Metabolite changes in germinated versus soaked cowpea (Vigna unguiculata) seeds

Cowpea seeds soaked for 5 h were germinated for a further 24 h at 30 °C, with 6 h of light per day and water at 110% of seed dry weight. They are compared with seeds sampled right after soaking. During early germination, stored sugars such as the raffinose-family oligosaccharides and stored proteins are broken down to fuel growth of the embryo. Metabolites were measured by GC–MS.

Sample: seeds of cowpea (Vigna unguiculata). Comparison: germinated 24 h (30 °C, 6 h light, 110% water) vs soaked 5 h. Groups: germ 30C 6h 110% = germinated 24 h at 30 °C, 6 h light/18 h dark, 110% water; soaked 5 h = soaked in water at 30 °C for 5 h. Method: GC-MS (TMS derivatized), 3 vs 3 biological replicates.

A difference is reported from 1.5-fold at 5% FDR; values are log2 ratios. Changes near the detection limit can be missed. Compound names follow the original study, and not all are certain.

Of 128 compounds compared, 61 were higher and 22 lower in “germ 30C 6h 110%” than in “soaked 5 h”.

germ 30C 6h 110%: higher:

| molecule | log2 ratio | same direction in |
| --- | --- | --- |
| 2-Hydroxyglutaric acid | +21.2 | 3/3 |
| Trehalose | +20.7 | 3/3 |
| Ethyl glucopyranoside | +19.2 | 3/3 |
| 2-Isopropylmalic acid | +18.8 | 3/3 |
| 3-Aminoisobutanoic acid | +18.4 | 3/3 |
| 2-Aminobutyric acid | +17.9 | 3/3 |
| Butanetriol | +16.2 | 3/3 |
| Aspartic acid | +6.6 | 3/3 |
| Threonic acid lactone | +5.4 | 3/3 |
| Serine | +5.0 | 3/3 |
| Dehydroascorbic acid | +4.0 | 3/3 |
| Alanine | +3.8 | 3/3 |
| Glutamic acid | +3.8 | 3/3 |
| Methionine | +3.4 | 3/3 |
| Threonine | +3.3 | 3/3 |
| Deoxypentitol | +3.2 | 3/3 |
| Isoleucine | +3.1 | 3/3 |
| Glyceric acid | +3.1 | 3/3 |
| Threonic acid | +3.1 | 3/3 |
| Malonic acid | +2.9 | 3/3 |
| Valine | +2.8 | 3/3 |
| beta-Alanine | +2.7 | 3/3 |
| Shikimic acid | +2.7 | 3/3 |
| Gluconic acid | +2.7 | 3/3 |
| Fructose | +2.6 | 3/3 |
| Leucine | +2.5 | 3/3 |
| Galactosylglycerol | +2.5 | 3/3 |
| Proline | +2.4 | 3/3 |
| Lysine | +2.2 | 3/3 |
| Pipecolic acid | +2.1 | 3/3 |
| Monostearin | +2.0 | 3/3 |
| Glucose | +1.9 | 3/3 |
| S-Adenosylmethionine | +1.9 | 3/3 |
| Threitol | +1.8 | 3/3 |
| Arachidic acid | +1.7 | 3/3 |
| scyllo-Inositol | +1.7 | 3/3 |
| Sorbitol | +1.7 | 3/3 |
| Lignoceric acid | +1.6 | 3/3 |
| Rhamnose | +1.6 | 3/3 |
| Glycerol | +1.6 | 3/3 |
| Sucrose | +1.5 | 3/3 |
| MG 18:2 | +1.5 | 3/3 |
| Tyrosine | +1.4 | 3/3 |
| Mannose | +1.4 | 3/3 |
| Cholesterol | +1.4 | 3/3 |
| MG 16:0 | +1.3 | 3/3 |
| myo-Inositol | +1.3 | 3/3 |
| Phosphate | +1.2 | 3/3 |
| MG 18:3 | +1.1 | 3/3 |
| Asparagine | +1.1 | 3/3 |
| Stigmasterol | +1.0 | 3/3 |
| Phenylalanine | +1.0 | 3/3 |
| Erythritol | +1.0 | 3/3 |
| Citramalic acid | +0.9 | 3/3 |
| Glycosylsalicylic acid | +0.9 | 3/3 |
| Ethanolamine | +0.8 | 3/3 |
| Campesterol | +0.7 | 3/3 |
| Malic acid | +0.7 | 3/3 |
| 4-O-Methyl-myo-inositol | +0.6 | 3/3 |
| Homoserine | +0.6 | 3/3 |
| Arabinose | +0.6 | 3/3 |

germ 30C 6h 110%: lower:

| metabolite | log2 ratio | same direction in |
| --- | --- | --- |
| 2-Pyrrolidinone | -17.4 | 3/3 |
| Ketoleucine | -16.3 | 3/3 |
| 3-Hydroxy-3-methylglutaric acid | -16.3 | 3/3 |
| 2-Hydroxy-3-methylbutyric acid | -14.3 | 3/3 |
| Digalactosylglycerol | -4.5 | 3/3 |
| Galactinol | -4.4 | 3/3 |
| Raffinose | -4.2 | 3/3 |
| 2-Oxoglutaric acid | -3.7 | 3/3 |
| GABA | -3.7 | 3/3 |
| Salicyluric acid | -2.9 | 3/3 |
| Catechin | -2.6 | 3/3 |
| Epicatechin | -2.5 | 3/3 |
| 4-Hydroxybutyric acid | -2.3 | 3/3 |
| Xylitol | -2.1 | 3/3 |
| Glucose 6-phosphate | -1.7 | 3/3 |
| Xanthine | -1.5 | 3/3 |
| 5-Hydroxynorvaline | -1.4 | 3/3 |
| Glycolic acid | -1.4 | 3/3 |
| Fructose 6-phosphate | -1.2 | 3/3 |
| Cysteine | -1.0 | 3/3 |
| Galactose | -0.9 | 3/3 |
| Glucaric acid | -0.6 | 3/3 |

Free amino acids rise broadly, including aspartate, serine, alanine, glutamate, methionine, threonine and the branched-chain amino acids. Raffinose, galactinol and digalactosylglycerol fall, consistent with mobilisation of galactosyl sugar reserves. This comparison spans both the extra 24 h and the germination conditions, and the largest fold values belong to compounds not detected in soaked seeds, such as 2-hydroxyglutaric acid and trehalose.